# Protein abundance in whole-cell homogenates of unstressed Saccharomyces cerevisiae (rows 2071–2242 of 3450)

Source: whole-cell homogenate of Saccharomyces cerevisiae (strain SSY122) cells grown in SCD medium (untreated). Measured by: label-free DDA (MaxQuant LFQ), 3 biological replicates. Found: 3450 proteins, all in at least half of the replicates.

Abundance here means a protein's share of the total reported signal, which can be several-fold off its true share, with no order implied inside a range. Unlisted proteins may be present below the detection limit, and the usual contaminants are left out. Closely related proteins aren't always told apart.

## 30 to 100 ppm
{"Gene": "ALD3", "Protein id": "P54114", "Name": "Aldehyde dehydrogenase [NAD(P)+] 2"}
{"Gene": "DCW1", "Protein id": "P36091", "Name": "Mannan endo-1,6-alpha-mannosidase DCW1"}
{"Gene": "DOS2", "Protein id": "P54858", "Name": "Protein DOS2"}
{"Gene": "DOT5", "Protein id": "P40553", "Name": "Peroxiredoxin DOT5"}
{"Gene": "DPB4", "Protein id": "Q04603", "Name": "DNA polymerase epsilon subunit D"}
{"Gene": "GPT2", "Protein id": "P36148", "Name": "Glycerol-3-phosphate O-acyltransferase 2"}
{"Gene": "HAT1", "Protein id": "Q12341", "Name": "Histone acetyltransferase type B catalytic subunit"}
{"Gene": "MOT2", "Protein id": "P34909", "Name": "General negative regulator of transcription subunit 4"}
{"Gene": "NUP82", "Protein id": "P40368", "Name": "Nucleoporin NUP82"}
{"Gene": "OPI3", "Protein id": "P05375", "Name": "Phosphatidyl-N-methylethanolamine N-methyltransferase"}
{"Gene": "PIH1", "Protein id": "P38768", "Name": "Protein interacting with Hsp90 1"}
{"Gene": "SAP190", "Protein id": "P36123", "Name": "SIT4-associating protein SAP190"}
{"Gene": "UME1", "Protein id": "Q03010", "Name": "Transcriptional regulatory protein UME1"}
{"Gene": "UTP11", "Protein id": "P34247", "Name": "U3 small nucleolar RNA-associated protein 11"}

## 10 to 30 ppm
{"Gene": "ADI1", "Accession": "Q03677", "Name": "Acireductone dioxygenase"}
{"Gene": "AIM41", "Accession": "Q12032", "Name": "Altered inheritance of mitochondria protein 41, mitochondrial"}
{"Gene": "ALG5", "Accession": "P40350", "Name": "Dolichyl-phosphate beta-glucosyltransferase"}
{"Gene": "APL2", "Accession": "P36000", "Name": "AP-1 complex subunit beta-1"}
{"Gene": "APL6", "Accession": "P46682", "Name": "AP-3 complex subunit beta"}
{"Gene": "APS3", "Accession": "P47064", "Name": "AP-3 complex subunit sigma"}
{"Gene": "ARP4", "Accession": "P80428", "Name": "Actin-related protein 4"}
{"Gene": "AUR1", "Accession": "P36107", "Name": "Inositol phosphorylceramide synthase catalytic subunit AUR1"}
{"Gene": "BOL3", "Accession": "P39724", "Name": "BolA-like protein 3"}
{"Gene": "BRO1", "Accession": "P48582", "Name": "Vacuolar-sorting protein BRO1"}
{"Gene": "BZZ1", "Accession": "P38822", "Name": "Protein BZZ1"}
{"Gene": "CBP6", "Accession": "P07253", "Name": "Cytochrome B pre-mRNA-processing protein 6"}
{"Gene": "CDC24", "Accession": "P11433", "Name": "Cell division control protein 24"}
{"Gene": "CLP1", "Accession": "Q08685", "Name": "mRNA cleavage and polyadenylation factor CLP1"}
{"Gene": "CMC2", "Accession": "Q3E7A4", "Name": "COX assembly mitochondrial protein 2"}
{"Gene": "CMP2", "Accession": "P14747", "Name": "Serine/threonine-protein phosphatase 2B catalytic subunit A2"}
{"Gene": "COQ8", "Accession": "P27697", "Name": "Atypical kinase COQ8, mitochondrial"}
{"Gene": "COQ9", "Accession": "Q05779", "Name": "Ubiquinone biosynthesis protein COQ9, mitochondrial"}
{"Gene": "COY1", "Accession": "P34237", "Name": "Protein CASP"}
{"Gene": "CTR1", "Accession": "P49573", "Name": "Copper transport protein CTR1"}
{"Gene": "CUE1", "Accession": "P38428", "Name": "Coupling of ubiquitin conjugation to ER degradation protein 1"}
{"Gene": "CYC3", "Accession": "P06182", "Name": "Holocytochrome-c synthase"}
{"Gene": "DCP1", "Accession": "Q12517", "Name": "mRNA-decapping enzyme subunit 1"}
{"Gene": "DUS1", "Accession": "P53759", "Name": "tRNA-dihydrouridine(16/17) synthase [NAD(P)(+)]"}
{"Gene": "ECM29", "Accession": "P38737", "Name": "Proteasome component ECM29"}
{"Gene": "ECM32", "Accession": "P32644", "Name": "Putative ATP-dependent RNA helicase ECM32"}
{"Gene": "EFM2", "Accession": "P38347", "Name": "Protein-lysine N-methyltransferase EFM2"}
{"Gene": "EFR3", "Accession": "Q03653", "Name": "Protein EFR3"}
{"Gene": "EGH1", "Accession": "P40566", "Name": "Ergosteryl-beta-glucosidase"}
{"Gene": "EHD3", "Accession": "P28817", "Name": "Small ribosomal subunit protein mS47"}
{"Gene": "EMC10", "Accession": "Q12025", "Name": "Endoplasmic reticulum membrane protein complex subunit 10"}
{"Gene": "ENT5", "Accession": "Q03769", "Name": "Epsin-5"}
{"Gene": "FAA3", "Accession": "P39002", "Name": "Long-chain-fatty-acid--CoA ligase 3"}
{"Gene": "FCY2", "Accession": "P17064", "Name": "Purine-cytosine permease FCY2"}
{"Gene": "FMP32", "Accession": "P43557", "Name": "Protein FMP32, mitochondrial"}
{"Gene": "FRE1", "Accession": "P32791", "Name": "Ferric/cupric reductase transmembrane component 1"}
{"Gene": "FZO1", "Accession": "P38297", "Name": "Mitofusin FZO1"}
{"Gene": "GAA1", "Accession": "P39012", "Name": "GPI transamidase component GAA1"}
{"Gene": "GEP4", "Accession": "P38812", "Name": "Phosphatidylglycerophosphatase GEP4, mitochondrial"}
{"Gene": "GPI13", "Accession": "Q07830", "Name": "GPI ethanolamine phosphate transferase 3"}
{"Gene": "GPM3", "Accession": "Q12326", "Name": "Phosphoglycerate mutase 3"}
{"Gene": "HPM1", "Accession": "P40481", "Name": "Histidine protein methyltransferase 1"}
{"Gene": "HRT1", "Accession": "Q08273", "Name": "RING-box protein HRT1"}
{"Gene": "IAH1", "Accession": "P41734", "Name": "Isoamyl acetate-hydrolyzing esterase"}
{"Gene": "IRC24", "Accession": "P40580", "Name": "Benzil reductase ((S)-benzoin forming) IRC24"}
{"Gene": "ISC1", "Accession": "P40015", "Name": "Inositol phosphosphingolipids phospholipase C"}
{"Gene": "IXR1", "Accession": "P33417", "Name": "Intrastrand cross-link recognition protein"}
{"Gene": "JIP5", "Accession": "Q06214", "Name": "WD repeat-containing protein JIP5"}
{"Gene": "KAP122", "Accession": "P32767", "Name": "Importin beta-like protein KAP122"}
{"Gene": "LAA2", "Accession": "P32788", "Name": "Clathrin adapter accessory protein LAA2"}
{"Gene": "LCL2", "Accession": "Q08045", "Name": "Long chronological lifespan protein 2"}
{"Gene": "LEA1", "Accession": "Q08963", "Name": "U2 small nuclear ribonucleoprotein A'"}
{"Gene": "LEC1", "Accession": "Q06839", "Name": "PX domain-containing protein LEC1"}
{"Gene": "LNP1", "Accession": "P38878", "Name": "Endoplasmic reticulum junction formation protein lunapark"}
{"Gene": "MAM3", "Accession": "Q12296", "Name": "Protein MAM3"}
{"Gene": "MCM6", "Accession": "P53091", "Name": "DNA replication licensing factor MCM6"}
{"Gene": "MCM7", "Accession": "P38132", "Name": "DNA replication licensing factor MCM7"}
{"Gene": "MED1", "Accession": "Q12321", "Name": "Mediator of RNA polymerase II transcription subunit 1"}
{"Gene": "MET10", "Accession": "P39692", "Name": "Sulfite reductase [NADPH] flavoprotein component"}
{"Gene": "MIC12", "Accession": "P38341", "Name": "MICOS complex subunit MIC12"}
{"Gene": "MIC27", "Accession": "P50945", "Name": "MICOS complex subunit MIC27"}
{"Gene": "MID2", "Accession": "P36027", "Name": "Cell wall integrity sensor MID2"}
{"Gene": "MIT1", "Accession": "P40002", "Name": "Transcriptional regulator MIT1"}
{"Gene": "MOT1", "Accession": "P32333", "Name": "TATA-binding protein-associated factor MOT1"}
{"Gene": "MRPL16", "Accession": "P38064", "Name": "Large ribosomal subunit protein uL16m"}
{"Gene": "MRPL24", "Accession": "P36525", "Name": "Large ribosomal subunit protein bL28m"}
{"Gene": "MRPL6", "Accession": "P32904", "Name": "Large ribosomal subunit protein uL6m"}
{"Gene": "MRPL9", "Accession": "P31334", "Name": "Large ribosomal subunit protein uL3m"}
{"Gene": "MRS3", "Accession": "P10566", "Name": "Mitochondrial RNA-splicing protein MRS3"}
{"Gene": "MSN5", "Accession": "P52918", "Name": "Protein MSN5"}
{"Gene": "MTR10", "Accession": "Q99189", "Name": "mRNA transport regulator MTR10"}
{"Gene": "MTR3", "Accession": "P48240", "Name": "Exosome complex component MTR3"}
{"Gene": "NCE102", "Accession": "Q12207", "Name": "Non-classical export protein 2"}
{"Gene": "NHP10", "Accession": "Q03435", "Name": "Non-histone protein 10"}
{"Gene": "NNR1", "Accession": "P40165", "Name": "NAD(P)H-hydrate epimerase"}
{"Gene": "NPC2", "Accession": "Q12408", "Name": "Phosphatidylglycerol/phosphatidylinositol transfer protein"}
{"Gene": "NPY1", "Accession": "P53164", "Name": "NAD-capped RNA hydrolase NPY1"}
{"Gene": "NUP192", "Accession": "P47054", "Name": "Nucleoporin NUP192"}
{"Gene": "OPI1", "Accession": "P21957", "Name": "Transcriptional repressor OPI1"}
{"Gene": "ORT1", "Accession": "Q12375", "Name": "Mitochondrial ornithine transporter 1"}
{"Gene": "OXA1", "Accession": "P39952", "Name": "Mitochondrial inner membrane protein OXA1"}
{"Gene": "PBA1", "Accession": "Q05778", "Name": "Proteasome chaperone 1"}
{"Gene": "PBY1", "Accession": "P38254", "Name": "Probable tubulin--tyrosine ligase PBY1"}
{"Gene": "PEP8", "Accession": "P40335", "Name": "Carboxypeptidase Y-deficient protein 8"}
{"Gene": "PIN3", "Accession": "Q06449", "Name": "[PSI+] inducibility protein 3"}
{"Gene": "POL1", "Accession": "P13382", "Name": "DNA polymerase alpha catalytic subunit A"}
{"Gene": "POL12", "Accession": "P38121", "Name": "DNA polymerase alpha subunit B"}
{"Gene": "POP6", "Accession": "P53218", "Name": "Ribonucleases P/MRP protein subunit POP6"}
{"Gene": "PRM15", "Accession": "Q03262", "Name": "Phosphoribomutase"}
{"Gene": "PRP19", "Accession": "P32523", "Name": "Pre-mRNA-processing factor 19"}
{"Gene": "PSP1", "Accession": "P50896", "Name": "Protein PSP1"}
{"Gene": "PXP1", "Accession": "P39994", "Name": "2-hydroxyacyl-CoA lyase"}
{"Gene": "RAI1", "Accession": "P53063", "Name": "Decapping nuclease RAI1"}
{"Gene": "REH1", "Accession": "Q06709", "Name": "Cytoplasmic 60S subunit biogenesis factor REH1"}
{"Gene": "REP2", "Accession": "P03872", "Name": "Partitioning protein REP2"}
{"Gene": "RKM4", "Accession": "Q12504", "Name": "Ribosomal lysine N-methyltransferase 4"}
{"Gene": "RNH70", "Accession": "P53331", "Name": "RNA exonuclease 1"}
{"Gene": "RPA14", "Accession": "P50106", "Name": "DNA-directed RNA polymerase I subunit RPA14"}
{"Gene": "RPC17", "Accession": "P47076", "Name": "DNA-directed RNA polymerase III subunit RPC9"}
{"Gene": "RRP36", "Accession": "Q12481", "Name": "rRNA biogenesis protein RRP36"}
{"Gene": "RSC3", "Accession": "Q06639", "Name": "Chromatin structure-remodeling complex protein RSC3"}
{"Gene": "RSM18", "Accession": "P40033", "Name": "Small ribosomal subunit protein bS18m"}
{"Gene": "RSM27", "Accession": "P53305", "Name": "Small ribosomal subunit protein mS33"}
{"Gene": "RTT106", "Accession": "P40161", "Name": "Histone chaperone RTT106"}
{"Gene": "RUD3", "Accession": "Q12234", "Name": "GRIP domain-containing protein RUD3"}
{"Gene": "SEC1", "Accession": "P30619", "Name": "Protein transport protein SEC1"}
{"Gene": "SEC11", "Accession": "P15367", "Name": "Signal peptidase complex catalytic subunit SEC11"}
{"Gene": "SEG1", "Accession": "Q04279", "Name": "Eisosome protein SEG1"}
{"Gene": "SFT2", "Accession": "P38166", "Name": "Protein transport protein SFT2"}
{"Gene": "SGD1", "Accession": "Q06132", "Name": "Suppressor of glycerol defect protein 1"}
{"Gene": "SGN1", "Accession": "P40561", "Name": "RNA-binding protein SGN1"}
{"Gene": "SHO1", "Accession": "P40073", "Name": "High osmolarity signaling protein SHO1"}
{"Gene": "SMD1", "Accession": "Q02260", "Name": "Small nuclear ribonucleoprotein Sm D1"}
{"Gene": "SMY2", "Accession": "P32909", "Name": "Protein SMY2"}
{"Gene": "SNA3", "Accession": "P14359", "Name": "Protein SNA3"}
{"Gene": "SNF12", "Accession": "P53628", "Name": "Transcription regulatory protein SNF12"}
{"Gene": "SPT4", "Accession": "P32914", "Name": "Transcription elongation factor SPT4"}
{"Gene": "SRP102", "Accession": "P36057", "Name": "Signal recognition particle receptor subunit beta"}
{"Gene": "STE11", "Accession": "P23561", "Name": "Serine/threonine-protein kinase STE11"}
{"Gene": "STU2", "Accession": "P46675", "Name": "Protein STU2"}
{"Gene": "SUM1", "Accession": "P46676", "Name": "Suppressor of mar1-1 protein"}
{"Gene": "SWR1", "Accession": "Q05471", "Name": "Helicase SWR1"}
{"Gene": "TFA2", "Accession": "P36145", "Name": "Transcription initiation factor IIE subunit beta"}
{"Gene": "TFB1", "Accession": "P32776", "Name": "General transcription and DNA repair factor IIH subunit TFB1"}
{"Gene": "TFC4", "Accession": "P33339", "Name": "Transcription factor tau 131 kDa subunit"}
{"Gene": "TGL1", "Accession": "P34163", "Name": "Sterol esterase TGL1"}
{"Gene": "THO2", "Accession": "P53552", "Name": "THO complex subunit 2"}
{"Gene": "TIM54", "Accession": "P47045", "Name": "Mitochondrial import inner membrane translocase subunit TIM54"}
{"Gene": "TOD6", "Accession": "P34219", "Name": "Transcriptional regulatory protein TOD6"}
{"Gene": "TRZ1", "Accession": "P36159", "Name": "Ribonuclease Z"}
{"Gene": "UAF30", "Accession": "Q08747", "Name": "Upstream activation factor subunit UAF30"}
{"Gene": "UBA2", "Accession": "P52488", "Name": "Ubiquitin-activating enzyme E1-like"}
{"Gene": "UBC7", "Accession": "Q02159", "Name": "Ubiquitin-conjugating enzyme E2 7"}
{"Gene": "VCX1", "Accession": "Q99385", "Name": "Vacuolar calcium ion transporter"}
{"Gene": "VNX1", "Accession": "P42839", "Name": "Low affinity vacuolar monovalent cation/H(+) antiporter"}
{"Gene": "VPS15", "Accession": "P22219", "Name": "Serine/threonine-protein kinase VPS15"}
{"Gene": "VPS35", "Accession": "P34110", "Name": "Vacuolar protein sorting-associated protein 35"}
{"Gene": "VRP1", "Accession": "P37370", "Name": "Verprolin"}
{"Gene": "WHI2", "Accession": "P12611", "Name": "Growth regulation protein"}
{"Gene": "YAP1802", "Accession": "P53309", "Name": "Clathrin coat assembly protein AP180B"}
{"Gene": "YBL028C", "Accession": "P38202", "Name": "UPF0642 protein YBL028C"}
{"Gene": "YCK3", "Accession": "P39962", "Name": "Casein kinase I homolog 3"}
{"Gene": "YER134C", "Accession": "P40081", "Name": "Putative magnesium-dependent phosphatase YER134C"}
{"Gene": "YGL082W", "Accession": "P53155", "Name": "Uncharacterized protein YGL082W"}
{"Gene": "YHR127W", "Accession": "P38833", "Name": "Uncharacterized protein YHR127W"}
{"Gene": "YIM1", "Accession": "P28625", "Name": "Protein YIM1"}
{"Gene": "YIP4", "Accession": "P53093", "Name": "Protein YIP4"}
{"Gene": "YJL068C", "Accession": "P40363", "Name": "S-formylglutathione hydrolase"}
{"Gene": "YMC2", "Accession": "P38087", "Name": "Carrier protein YMC2, mitochondrial"}
{"Gene": "YML108W", "Accession": "Q03759", "Name": "Uncharacterized protein YML108W"}
{"Gene": "YNL040W", "Accession": "P53960", "Name": "Putative alanyl-tRNA editing protein alaX"}
{"Gene": "YNL050C", "Accession": "P53952", "Name": "Uncharacterized protein YNL050C"}
{"Gene": "YOR020W-A", "Accession": "Q3E824", "Name": "Uncharacterized protein YOR020W-A"}
{"Gene": "YPK2", "Accession": "P18961", "Name": "Serine/threonine-protein kinase YPK2/YKR2"}
{"Gene": "YPK3", "Accession": "P38070", "Name": "Serine/threonine-protein kinase YPK3"}
{"Gene": "YPP1", "Accession": "P46951", "Name": "Cargo-transport protein YPP1"}
{"Gene": "YPR089W", "Accession": "O13585", "Name": "Dilute domain-containing protein YPR089W"}
{"Gene": "ZIM17", "Accession": "P42844", "Name": "Mitochondrial protein import protein ZIM17"}